# Arabidopsis thaliana At4g38550 (Phospholipase-like protein (PEARLI 4) family protein) [AT4G38550]

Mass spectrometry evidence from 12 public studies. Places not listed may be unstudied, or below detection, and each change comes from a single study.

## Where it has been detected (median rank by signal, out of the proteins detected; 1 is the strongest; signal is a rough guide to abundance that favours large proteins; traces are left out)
  leaf epidermis; rank 2100 of 3700 (1 study)
  whole plant; rank 2900 of 6500 (3 studies, 1300 to 3900)
  seedling; rank 2900 of 5200 (4 studies, 520 to 3300)

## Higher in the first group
  pNHP1 line vs wild type, in leaves of 28-day-old Arabidopsis thaliana plants: 5.7-fold (n=3)
  pNHP2 line vs wild type, in leaves of 28-day-old Arabidopsis thaliana plants: 5.6-fold (n=3)
  var1-1 mutant vs wild type, under cold stress at 12 °C, in whole Arabidopsis thaliana plants: 3.6-fold (n=3)
  nitrogen starvation vs control with nitrogen, in atg5 knockout, in Arabidopsis thaliana plants: 2-fold (n=4)
  nitrogen starvation vs control with nitrogen, in atg7 knockout, in Arabidopsis thaliana plants: 2.1-fold (n=4)
  nitrogen starvation vs control with nitrogen, in atg8 nine-gene mutant, in Arabidopsis thaliana plants: 1.7-fold (n=4)

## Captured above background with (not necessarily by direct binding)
  EDS1-YFP pull-down vs TRB1-GFP pull-down, in anti-GFP pull-downs from nuclei-enriched leaf fractions of Arabidopsis thaliana plants infiltrated with Pseudomonas syringae pv. tomato DC3000 avrRps4: 3.6-fold (n=4)
  YFP-RH3 pull-down vs untransformed control, Pst DC3000 (HopZ1a) inoculated, in anti-GFP pull-downs from leaves of adult Arabidopsis thaliana plants inoculated with Pseudomonas syringae pv. tomato DC3000 (HopZ1a): 5.3-fold (n=3)